== rpsL, Small ribosomal subunit protein uS12 in Bacillus subtilis ==

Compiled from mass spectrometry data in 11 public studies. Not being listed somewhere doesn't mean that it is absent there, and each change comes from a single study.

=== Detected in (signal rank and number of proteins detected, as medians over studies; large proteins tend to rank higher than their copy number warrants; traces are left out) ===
cultured cells — #150 of 1700 (7 studies, 15 to 460)
spores — #360 of 1500 (2 studies, 250 to 460)
spores and germinating cells — #900 of 1500 (1 study)

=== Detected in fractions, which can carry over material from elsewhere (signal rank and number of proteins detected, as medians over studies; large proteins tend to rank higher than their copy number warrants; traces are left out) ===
cultured cells, soluble fraction — #30 of 1700 (1 study)
cultured cells, cytosol — #200 of 1100 (1 study)

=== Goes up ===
75 g/L surfactin (10 min) vs untreated — Bacillus subtilis strain 168 (KM0) cells grown in mineral salt medium — 2.2x (n=3)
1 mM diamide for 1 h vs untreated control — cytosolic proteins of Bacillus subtilis 168 trp+ grown in Belitsky minimal medium — 3.9x (n=3)
stressosome component deletion vs wild type, untreated — Bacillus subtilis PY79 cells with clean deletion of rsbRA-rsbS and all other stressosome components vs Bacillus subtilis PY79 wild-type cells — 2.9x (n=3)
rsbRA and rsbS stop codons with other stressosome component deletions vs wild type, untreated — Bacillus subtilis PY79 cells with stop codons in rsbRA and rsbS and deletion of other stressosome components vs Bacillus subtilis PY79 wild-type cells — 3.2x (n=3)

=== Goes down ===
3% ethanol (60 min) vs untreated, in stressosome deletion strain — Bacillus subtilis PY79 cells with clean deletion of rsbRA-rsbS and all other stressosome components — 2.8x (n=3)
3% ethanol (60 min) vs untreated, in rsbRA/rsbS stop-codon strain — Bacillus subtilis PY79 cells with stop codons in rsbRA and rsbS and deletion of other stressosome components — 2x (n=3)
transition phase vs late exponential phase, wild type — Bacillus subtilis 168 cells grown in LB — 2.2x (n=4)
transition phase vs late exponential phase, ymcA deletion — Bacillus subtilis 168 cells grown in LB — 1.6x (n=4)